Title: ER lipid raft associated 2 (ERLIN2) in Sus scrofa

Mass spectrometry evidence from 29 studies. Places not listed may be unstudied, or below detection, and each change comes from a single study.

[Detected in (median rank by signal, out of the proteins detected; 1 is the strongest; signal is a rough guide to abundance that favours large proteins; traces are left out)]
anterior pituitary cells [#200 of 6400 (1 study)]
granulosa cells [#160 of 3700 (2 studies, 150 to 180)]
endometrium [#270 of 5100 (1 study)]
bladder urothelium [#120 of 490 (1 study)]
cecum [#350 of 3500 (1 study)]
pituitary gland [#550 of 6400 (1 study)]
proximal colon [#540 of 3500 (1 study)]
stomach fundus [#500 of 2400 (1 study)]
jejunum [#620 of 3500 (1 study)]
ileum [#650 of 3300 (1 study)]
stomach pylorus [#700 of 3000 (1 study)]
artery [#610 of 2100 (1 study)]
pancreatic ductal organoids [#1200 of 8300 (1 study)]
IPEC-J2 cells [#610 of 2000 (1 study)]
pancreas [#1100 of 6500 (2 studies, 730 to 1400)]
distal colon [#800 of 3200 (1 study)]
IPEC-J2 cells (Sus scrofa with Salmonella enterica) [#670 of 2100 (1 study)]
kidney [#850 of 3300 (1 study)]
airway leukocytes [#780 of 2400 (1 study)]
duodenum [#940 of 3500 (1 study)]
right atrium [#1100 of 5200 (1 study)]
left atrium [#1200 of 5200 (1 study)]
longissimus dorsi muscle [#1100 of 5100 (1 study)]
heart [#610 of 1400 (1 study)]
lung [#1200 of 4600 (1 study)]
liver [#1100 of 3700 (2 studies, 1100 to 1200)]
glomerulus [#690 of 1400 (1 study)]
breast [#950 of 2200 (1 study)]
lung [#1400 of 4200 (2 studies, 960 to 1800)]
lung upper lobe [#1200 of 2900 (1 study)]
heart [#1100 of 2400 (1 study)]
lung lower lobe [#1300 of 3200 (1 study)]
right ventricle [#1600 of 5000 (1 study)]
skeletal muscle [#1300 of 3000 (1 study)]
oocytes [#1100 of 1700 (1 study)]
vocal fold [#1100 of 1600 (1 study)]
left ventricle [#2100 of 5000 (1 study)]
caudate nucleus [#2300 of 5100 (1 study)]
heart left ventricle [#2100 of 3500 (1 study)]
cerebral cortex [#2500 of 4600 (1 study)]

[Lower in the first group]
longissimus dorsi muscle of large-body Lijiang pigs | 6 months vs 0 months old, large-body Lijiang pigs | 1.5-fold (n=3)